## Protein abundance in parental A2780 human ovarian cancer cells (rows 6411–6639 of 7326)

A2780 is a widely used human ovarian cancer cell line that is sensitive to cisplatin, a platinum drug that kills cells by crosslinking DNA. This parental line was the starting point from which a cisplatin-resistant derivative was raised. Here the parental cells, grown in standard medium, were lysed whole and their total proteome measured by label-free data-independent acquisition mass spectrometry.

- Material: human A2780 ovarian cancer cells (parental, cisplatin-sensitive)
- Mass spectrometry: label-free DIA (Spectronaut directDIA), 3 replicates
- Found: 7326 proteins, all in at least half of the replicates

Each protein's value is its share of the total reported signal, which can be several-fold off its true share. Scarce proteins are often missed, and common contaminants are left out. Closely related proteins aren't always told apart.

AADAT (Kynurenine/alpha-aminoadipate aminotransferase, mitochondrial) [Q8N5Z0]: 5.9 ppm; DCAF11 (DDB1- and CUL4-associated factor 11) [Q8TEB1]: 5.9 ppm; ABITRAM (Protein Abitram) [Q9NX38]: 5.9 ppm; KHK (Ketohexokinase) [P50053]: 5.8 ppm; DCAF5 (DDB1- and CUL4-associated factor 5) [Q96JK2]: 5.8 ppm; MBLAC1 (Metallo-beta-lactamase domain-containing protein 1) [A4D2B0]: 5.8 ppm; OTUD5 (OTU domain-containing protein 5) [Q96G74]: 5.8 ppm; LIN37 (Protein lin-37 homolog) [Q96GY3]: 5.8 ppm; NSUN3 (tRNA (cytosine(34)-C(5))-methyltransferase, mitochondrial) [Q9H649]: 5.8 ppm; SEC22A (Vesicle-trafficking protein SEC22a) [Q96IW7]: 5.8 ppm; MELK (Maternal embryonic leucine zipper kinase) [Q14680]: 5.8 ppm; OLFML1 (Olfactomedin-like protein 1) [Q6UWY5]: 5.8 ppm; FAM193A (Protein FAM193A) [P78312]: 5.8 ppm; ZNF618 (Zinc finger protein 618) [Q5T7W0]: 5.8 ppm; MTRF1 (Peptide chain release factor 1, mitochondrial) [O75570]: 5.8 ppm; LMCD1 (LIM and cysteine-rich domains protein 1) [Q9NZU5]: 5.8 ppm; PICK1 (PRKCA-binding protein) [Q9NRD5]: 5.8 ppm; SLC5A3 (Sodium/myo-inositol cotransporter) [P53794]: 5.8 ppm; PPTC7 (Protein phosphatase PTC7 homolog) [Q8NI37]: 5.8 ppm; SSH2 (Protein phosphatase Slingshot homolog 2) [Q76I76]: 5.8 ppm; BBS4 (BBSome complex member BBS4) [Q96RK4]: 5.8 ppm; INTS6L (Integrator complex subunit 6-like) [Q5JSJ4]: 5.8 ppm; KDM2B (Lysine-specific demethylase 2B) [Q8NHM5]: 5.8 ppm; VLDLR (Very low-density lipoprotein receptor) [P98155]: 5.8 ppm; TRAF5 (TNF receptor-associated factor 5) [O00463]: 5.8 ppm; MCM8 (DNA helicase MCM8) [Q9UJA3]: 5.7 ppm; CMC4 (Cx9C motif-containing protein 4) [P56277]: 5.7 ppm.
WDR47 (WD repeat-containing protein 47) [O94967]: 5.7 ppm; FANCL (E3 ubiquitin-protein ligase FANCL) [Q9NW38]: 5.7 ppm; AFG1L (AFG1-like ATPase) [Q8WV93]: 5.7 ppm; PIP4P1 (Type 1 phosphatidylinositol 4,5-bisphosphate 4-phosphatase) [Q86T03]: 5.7 ppm; PJA2 (E3 ubiquitin-protein ligase Praja-2) [O43164]: 5.7 ppm; IFRD1 (Interferon-related developmental regulator 1) [O00458]: 5.7 ppm; AKAP1 (A-kinase anchor protein 1, mitochondrial) [Q92667]: 5.7 ppm; ARRDC1 (Arrestin domain-containing protein 1) [Q8N5I2]: 5.7 ppm; COA5 (Cytochrome c oxidase assembly factor 5) [Q86WW8]: 5.7 ppm; PGM2L1 (Glucose 1,6-bisphosphate synthase) [Q6PCE3]: 5.7 ppm; REEP3 (Receptor expression-enhancing protein 3) [Q6NUK4]: 5.7 ppm; MINDY2 (Ubiquitin carboxyl-terminal hydrolase MINDY-2) [Q8NBR6]: 5.7 ppm; KSR1 (Kinase suppressor of Ras 1) [Q8IVT5]: 5.7 ppm; ZNG1A (Zinc-regulated GTPase metalloprotein activator 1A) [Q9BRT8]: 5.7 ppm; PPP3CC (Serine/threonine-protein phosphatase 2B catalytic subunit gamma isoform) [P48454]: 5.7 ppm; RUNDC1 (RUN domain-containing protein 1) [Q96C34]: 5.7 ppm; CCDC14 (Coiled-coil domain-containing protein 14) [Q49A88]: 5.6 ppm; SNAP47 (Synaptosomal-associated protein 47) [Q5SQN1]: 5.6 ppm; SLC25A17 (Peroxisomal membrane protein PMP34) [O43808]: 5.6 ppm; HOOK2 (Protein Hook homolog 2) [Q96ED9]: 5.6 ppm; EAF1 (ELL-associated factor 1) [Q96JC9]: 5.6 ppm; DDX11L8/DDX12P (Putative ATP-dependent DNA helicase DDX11-like protein 8) [A8MPP1]: 5.6 ppm; DCAF10 (DDB1- and CUL4-associated factor 10) [Q5QP82]: 5.6 ppm; ITPKB (Inositol-trisphosphate 3-kinase B) [P27987]: 5.6 ppm; PER1 (Period circadian protein homolog 1) [O15534]: 5.6 ppm; STC2 (Stanniocalcin-2) [O76061]: 5.6 ppm; MARF1 (Meiosis regulator and mRNA stability factor 1) [Q9Y4F3]: 5.6 ppm.
VPS13D (Intermembrane lipid transfer protein VPS13D) [Q5THJ4]: 5.6 ppm; ATG2A (Autophagy-related protein 2 homolog A) [Q2TAZ0]: 5.6 ppm; SDC2 (Syndecan-2) [P34741]: 5.6 ppm; NKIRAS1 (NF-kappa-B inhibitor-interacting Ras-like protein 1) [Q9NYS0]: 5.6 ppm; LEMD3 (Inner nuclear membrane protein Man1) [Q9Y2U8]: 5.6 ppm; FAM3A (Protein FAM3A) [P98173]: 5.6 ppm; MAN1A2 (Mannosyl-oligosaccharide 1,2-alpha-mannosidase IB) [O60476]: 5.6 ppm; MTFR1 (Mitochondrial fission regulator 1) [Q15390]: 5.6 ppm; ESRRA (Steroid hormone receptor ERR1) [P11474]: 5.6 ppm; DLG3 (Disks large homolog 3) [Q92796]: 5.5 ppm; WWC3 (Protein WWC3) [Q9ULE0]: 5.5 ppm; RANBP6 (Ran-binding protein 6) [O60518]: 5.5 ppm; NBEAL1 (Neurobeachin-like protein 1) [Q6ZS30]: 5.5 ppm; TSPYL2 (Testis-specific Y-encoded-like protein 2) [Q9H2G4]: 5.5 ppm; CENPA (Histone H3-like centromeric protein A) [P49450]: 5.5 ppm; TMEM41B (Transmembrane protein 41B) [Q5BJD5]: 5.5 ppm; FRMD8 (FERM domain-containing protein 8) [Q9BZ67]: 5.5 ppm; MTRF1L (Peptide chain release factor 1-like, mitochondrial) [Q9UGC7]: 5.5 ppm; SLC16A3 (Monocarboxylate transporter 4) [O15427]: 5.5 ppm; ASB1 (Ankyrin repeat and SOCS box protein 1) [Q9Y576]: 5.5 ppm; PEX1 (Peroxisomal ATPase PEX1) [O43933]: 5.5 ppm; SIN3B (Paired amphipathic helix protein Sin3b) [O75182]: 5.5 ppm; P2RX4 (P2X purinoceptor 4) [Q99571]: 5.5 ppm; TRPC4AP (Short transient receptor potential channel 4-associated protein) [Q8TEL6]: 5.5 ppm; ZBTB33 (Transcriptional regulator Kaiso) [Q86T24]: 5.5 ppm; NGRN (Neugrin) [Q9NPE2]: 5.5 ppm; PRR14L (Protein PRR14L) [Q5THK1]: 5.5 ppm.
MARS2 (Methionine--tRNA ligase, mitochondrial) [Q96GW9]: 5.5 ppm; C2CD3 (C2 domain-containing protein 3) [Q4AC94]: 5.4 ppm; DENND5B (DENN domain-containing protein 5B) [Q6ZUT9]: 5.4 ppm; R3HCC1L (Coiled-coil domain-containing protein R3HCC1L) [Q7Z5L2]: 5.4 ppm; ARHGDIB (Rho GDP-dissociation inhibitor 2) [P52566]: 5.4 ppm; WTIP (Wilms tumor protein 1-interacting protein) [A6NIX2]: 5.4 ppm; CEP83 (Centrosomal protein of 83 kDa) [Q9Y592]: 5.4 ppm; LIG4 (DNA ligase 4) [P49917]: 5.4 ppm; KIF16B (Kinesin-like protein KIF16B) [Q96L93]: 5.4 ppm; STIL (SCL-interrupting locus protein) [Q15468]: 5.4 ppm; SAT2 (Thialysine N-epsilon-acetyltransferase) [Q96F10]: 5.4 ppm; E2F5 (Transcription factor E2F5) [Q15329]: 5.4 ppm; FZR1 (Fizzy-related protein homolog) [Q9UM11]: 5.4 ppm; ACVR1 (Activin receptor type-1) [Q04771]: 5.4 ppm; COMTD1 (Catechol O-methyltransferase domain-containing protein 1) [Q86VU5]: 5.4 ppm; CD58 (Lymphocyte function-associated antigen 3) [P19256]: 5.4 ppm; INO80B (INO80 complex subunit B) [Q9C086]: 5.4 ppm; CENPL (Centromere protein L) [Q8N0S6]: 5.4 ppm; MDC1 (Mediator of DNA damage checkpoint protein 1) [Q14676]: 5.4 ppm; PEX13 (Peroxisomal membrane protein PEX13) [Q92968]: 5.4 ppm; PDE4DIP (Myomegalin) [Q5VU43]: 5.4 ppm; OGG1 (N-glycosylase/DNA lyase) [O15527]: 5.4 ppm; STBD1 (Starch-binding domain-containing protein 1) [O95210]: 5.4 ppm; FUNDC2 (FUN14 domain-containing protein 2) [Q9BWH2]: 5.3 ppm; FKBP7 (Peptidyl-prolyl cis-trans isomerase FKBP7) [Q9Y680]: 5.3 ppm; SENP7 (Sentrin-specific protease 7) [Q9BQF6]: 5.3 ppm; ACBD5 (Acyl-CoA-binding domain-containing protein 5) [Q5T8D3]: 5.3 ppm.
ITGB1BP1 (Integrin beta-1-binding protein 1) [O14713]: 5.3 ppm; ZNF768 (Zinc finger protein 768) [Q9H5H4]: 5.3 ppm; CRACD (Capping protein-inhibiting regulator of actin dynamics) [Q6ZU35]: 5.3 ppm; PDE4A (3',5'-cyclic-AMP phosphodiesterase 4A) [P27815]: 5.3 ppm; FBXO21 (F-box only protein 21) [O94952]: 5.3 ppm; RUNX3 (Runt-related transcription factor 3) [Q13761]: 5.3 ppm; R3HCC1 (R3H and coiled-coil domain-containing protein 1) [Q9Y3T6]: 5.3 ppm; HIC2 (Hypermethylated in cancer 2 protein) [Q96JB3]: 5.3 ppm; ICAM5 (Intercellular adhesion molecule 5) [Q9UMF0]: 5.3 ppm; BICRAL (BRD4-interacting chromatin-remodeling complex-associated protein-like) [Q6AI39]: 5.3 ppm; BAZ2A (Bromodomain adjacent to zinc finger domain protein 2A) [Q9UIF9]: 5.3 ppm; THAP4 (Peroxynitrite isomerase THAP4) [Q8WY91]: 5.3 ppm; MINK1 (Misshapen-like kinase 1) [Q8N4C8]: 5.3 ppm; LLGL2 (LLGL scribble cell polarity complex component 2) [Q6P1M3]: 5.3 ppm; BORA (Protein aurora borealis) [Q6PGQ7]: 5.3 ppm; DPH6 (Diphthine--ammonia ligase) [Q7L8W6]: 5.3 ppm; ABRAXAS1 (BRCA1-A complex subunit Abraxas 1) [Q6UWZ7]: 5.3 ppm; TAOK2 (Serine/threonine-protein kinase TAO2) [Q9UL54]: 5.3 ppm; ABAT (4-aminobutyrate aminotransferase, mitochondrial) [P80404]: 5.3 ppm; RBL1 (Retinoblastoma-like protein 1) [P28749]: 5.3 ppm; TUBGCP5 (Gamma-tubulin complex component 5) [Q96RT8]: 5.2 ppm; TRMT61B (tRNA (adenine(58)-N(1))-methyltransferase, mitochondrial) [Q9BVS5]: 5.2 ppm; ZFYVE26 (Zinc finger FYVE domain-containing protein 26) [Q68DK2]: 5.2 ppm; RNF4 (E3 ubiquitin-protein ligase RNF4) [P78317]: 5.2 ppm; DUSP9 (Dual specificity protein phosphatase 9) [Q99956]: 5.2 ppm; NSD3 (Histone-lysine N-methyltransferase NSD3) [Q9BZ95]: 5.2 ppm; ABL1 (Tyrosine-protein kinase ABL1) [P00519]: 5.2 ppm.
AXIN1 (Axin-1) [O15169]: 5.2 ppm; TPRN (Taperin) [Q4KMQ1]: 5.2 ppm; DMWD (Dystrophia myotonica WD repeat-containing protein) [Q09019]: 5.2 ppm; BET1 (BET1 homolog) [O15155]: 5.2 ppm; RALBP1 (RalA-binding protein 1) [Q15311]: 5.2 ppm; GPR108 (Protein GPR108) [Q9NPR9]: 5.2 ppm; CYSTM1 (Cysteine-rich and transmembrane domain-containing protein 1) [Q9H1C7]: 5.2 ppm; ARSK (Arylsulfatase K) [Q6UWY0]: 5.2 ppm; HMBOX1 (Homeobox-containing protein 1) [Q6NT76]: 5.2 ppm; GIGYF1 (GRB10-interacting GYF protein 1) [O75420]: 5.2 ppm; FUOM (Fucose mutarotase) [A2VDF0]: 5.2 ppm; RBBP8 (DNA endonuclease RBBP8) [Q99708]: 5.2 ppm; MAFG (Transcription factor MafG) [O15525]: 5.2 ppm; NFIX (Nuclear factor 1 X-type) [Q14938]: 5.2 ppm; PISD (Phosphatidylserine decarboxylase proenzyme, mitochondrial) [Q9UG56]: 5.2 ppm; STX3 (Syntaxin-3) [Q13277]: 5.2 ppm; FOXJ3 (Forkhead box protein J3) [Q9UPW0]: 5.1 ppm; FCHSD2 (F-BAR and double SH3 domains protein 2) [O94868]: 5.1 ppm; ERBB2 (Receptor tyrosine-protein kinase erbB-2) [P04626]: 5.1 ppm; NAXD (ATP-dependent (S)-NAD(P)H-hydrate dehydratase) [Q8IW45]: 5.1 ppm; ASXL2 (Putative Polycomb group protein ASXL2) [Q76L83]: 5.1 ppm; ARB2A (Cotranscriptional regulator ARB2A) [Q8WUF8]: 5.1 ppm; ANKRD49 (Ankyrin repeat domain-containing protein 49) [Q8WVL7]: 5.1 ppm; FZD7 (Frizzled-7) [O75084]: 5.1 ppm; DHX32 (Putative pre-mRNA-splicing factor ATP-dependent RNA helicase DHX32) [Q7L7V1]: 5.1 ppm; ACYP2 (Acylphosphatase-2) [P14621]: 5 ppm; SEL1L (Protein sel-1 homolog 1) [Q9UBV2]: 5 ppm.
FAM13A (Protein FAM13A) [O94988]: 5 ppm; TRAF7 (E3 ubiquitin-protein ligase TRAF7) [Q6Q0C0]: 5 ppm; ZNF526 (Zinc finger protein 526) [Q8TF50]: 5 ppm; PHYKPL (5-phosphohydroxy-L-lysine phospho-lyase) [Q8IUZ5]: 5 ppm; ZDHHC21 (Palmitoyltransferase ZDHHC21) [Q8IVQ6]: 5 ppm; DEF6 (Differentially expressed in FDCP 6 homolog) [Q9H4E7]: 5 ppm; RPS6KA5 (Ribosomal protein S6 kinase alpha-5) [O75582]: 5 ppm; ALKBH3 (Alpha-ketoglutarate-dependent dioxygenase alkB homolog 3) [Q96Q83]: 4.9 ppm; RADIL (Ras-associating and dilute domain-containing protein) [Q96JH8]: 4.9 ppm; DPP8 (Dipeptidyl peptidase 8) [Q6V1X1]: 4.9 ppm; RBKS (Ribokinase) [Q9H477]: 4.9 ppm; PXK (PX domain-containing protein kinase-like protein) [Q7Z7A4]: 4.9 ppm; MED7 (Mediator of RNA polymerase II transcription subunit 7) [O43513]: 4.9 ppm; ESCO2 (N-acetyltransferase ESCO2) [Q56NI9]: 4.9 ppm; FOXP4 (Forkhead box protein P4) [Q8IVH2]: 4.9 ppm; PABIR1 (PPP2R1A-PPP2R2A-interacting phosphatase regulator 1) [Q96E09]: 4.9 ppm; IPO13 (Importin-13) [O94829]: 4.9 ppm; VANGL1 (Vang-like protein 1) [Q8TAA9]: 4.9 ppm; RNF185 (E3 ubiquitin-protein ligase RNF185) [Q96GF1]: 4.9 ppm; DTX3 (Probable E3 ubiquitin-protein ligase DTX3) [Q8N9I9]: 4.9 ppm; PI4K2B (Phosphatidylinositol 4-kinase type 2-beta) [Q8TCG2]: 4.9 ppm; PRKAG2 (5'-AMP-activated protein kinase subunit gamma-2) [Q9UGJ0]: 4.9 ppm; ZDHHC13 (Palmitoyltransferase ZDHHC13) [Q8IUH4]: 4.9 ppm; LATS1 (Serine/threonine-protein kinase LATS1) [O95835]: 4.9 ppm; LTBP3 (Latent-transforming growth factor beta-binding protein 3) [Q9NS15]: 4.9 ppm; BTN2A1 (Butyrophilin subfamily 2 member A1) [Q7KYR7]: 4.9 ppm; ELAC1 (Zinc phosphodiesterase ELAC protein 1) [Q9H777]: 4.9 ppm.
JAGN1 (Protein jagunal homolog 1) [Q8N5M9]: 4.9 ppm; TMEM214 (Transmembrane protein 214) [Q6NUQ4]: 4.9 ppm; BPIFB1 (BPI fold-containing family B member 1) [Q8TDL5]: 4.9 ppm; TTC14 (Tetratricopeptide repeat protein 14) [Q96N46]: 4.9 ppm; NAV1 (Neuron navigator 1) [Q8NEY1]: 4.8 ppm; FOXL2 (Forkhead box protein L2) [P58012]: 4.8 ppm; KLHL5 (Kelch-like protein 5) [Q96PQ7]: 4.8 ppm; PSTPIP2 (Proline-serine-threonine phosphatase-interacting protein 2) [Q9H939]: 4.8 ppm; DENND4B (DENN domain-containing protein 4B) [O75064]: 4.8 ppm; ANKRD10 (Ankyrin repeat domain-containing protein 10) [Q9NXR5]: 4.8 ppm; CARMIL2 (Capping protein, Arp2/3 and myosin-I linker protein 2) [Q6F5E8]: 4.8 ppm; DOCK6 (Dedicator of cytokinesis protein 6) [Q96HP0]: 4.8 ppm; FASTK (Fas-activated serine/threonine kinase) [Q14296]: 4.8 ppm; ABCA3 (Phospholipid-transporting ATPase ABCA3) [Q99758]: 4.8 ppm; PMS1 (PMS1 protein homolog 1) [P54277]: 4.8 ppm; CCDC88C (Protein Daple) [Q9P219]: 4.8 ppm; NXPE4/NXPE1/NXPE2 (NXPE family member 4) [Q6UWF7]: 4.8 ppm; FOXJ2 (Forkhead box protein J2) [Q9P0K8]: 4.8 ppm; TRAF4 (TNF receptor-associated factor 4) [Q9BUZ4]: 4.8 ppm; ABHD6 (Monoacylglycerol lipase ABHD6) [Q9BV23]: 4.8 ppm; IQGAP3 (Ras GTPase-activating-like protein IQGAP3) [Q86VI3]: 4.8 ppm; RNPC3 (RNA-binding region-containing protein 3) [Q96LT9]: 4.8 ppm; RAB24 (Ras-related protein Rab-24) [Q969Q5]: 4.8 ppm; NEO1 (Neogenin) [Q92859]: 4.8 ppm; SMIM5 (Small integral membrane protein 5) [Q71RC9]: 4.7 ppm; MICB (MHC class I polypeptide-related sequence B) [Q29980]: 4.7 ppm; ARL5B (ADP-ribosylation factor-like protein 5B) [Q96KC2]: 4.7 ppm.
BRSK2 (Serine/threonine-protein kinase BRSK2) [Q8IWQ3]: 4.7 ppm; MSX1 (Homeobox protein MSX-1) [P28360]: 4.7 ppm; FER (Tyrosine-protein kinase Fer) [P16591]: 4.7 ppm; SLC25A26 (Mitochondrial S-adenosylmethionine carrier protein) [Q70HW3]: 4.7 ppm; KIF20B (Kinesin-like protein KIF20B) [Q96Q89]: 4.7 ppm; FEZ2 (Fasciculation and elongation protein zeta-2) [Q9UHY8]: 4.7 ppm; STK33 (Serine/threonine-protein kinase 33) [Q9BYT3]: 4.7 ppm; YAF2 (YY1-associated factor 2) [Q8IY57]: 4.7 ppm; TERF1 (Telomeric repeat-binding factor 1) [P54274]: 4.7 ppm; PCED1B (PC-esterase domain-containing protein 1B) [Q96HM7]: 4.7 ppm; TBC1D25 (TBC1 domain family member 25) [Q3MII6]: 4.7 ppm; ARID5B (AT-rich interactive domain-containing protein 5B) [Q14865]: 4.7 ppm; TUBE1 (Tubulin epsilon chain) [Q9UJT0]: 4.7 ppm.